## Methylenetetrahydrofolate reductase (NADPH) (MTHFR) in Bos taurus

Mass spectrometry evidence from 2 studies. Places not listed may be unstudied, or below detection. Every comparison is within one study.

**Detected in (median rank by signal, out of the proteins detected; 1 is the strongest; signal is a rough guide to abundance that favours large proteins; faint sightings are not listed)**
- submandibular gland  #1900 of 3100 (1 study)

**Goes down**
- small extracellular vesicles isolated by ultracentrifugation from foetal bovine serum; heat inactivation after EV depletion vs no heat inactivation: 2.2x (n=3)
- small extracellular vesicles isolated by ultracentrifugation from foetal bovine serum; heat inactivation after EV depletion vs heat inactivation before EV depletion: 2.1x (n=3)